# Danio rerio Regulator of microtubule dynamics protein 1 (rmdn1)

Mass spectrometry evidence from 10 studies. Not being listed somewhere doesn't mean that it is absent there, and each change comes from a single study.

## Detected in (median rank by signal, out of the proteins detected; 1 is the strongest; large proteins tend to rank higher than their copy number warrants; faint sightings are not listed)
- ventricle: no. 440 of 5000 (1 study)
- liver: no. 660 of 5200 (1 study)
- atrium: no. 830 of 5300 (1 study)
- heart: no. 470 of 1200 (1 study)
- heart atrium: no. 460 of 830 (1 study)
- gastrointestinal tract: no. 800 of 1700 (1 study)
- larva: no. 1900 of 6000 (1 study)
- sperm: no. 1900 of 4700 (1 study)
- larval trunk: no. 2600 of 5700 (1 study)
- embryo: no. 4100 of 7700 (1 study)
- PAC2 cells: no. 4400 of 6400 (1 study)

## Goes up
- day 14 (stationary phase) vs day 8 (exponential phase), in zebrafish PAC2 embryonic cell line cultured cells: 2.3× (n=4)
- day 18 (early stationary phase) vs day 7 (mid-exponential phase), in zebrafish PAC2 embryonic cell line cultured cells: 2.4× (n=3)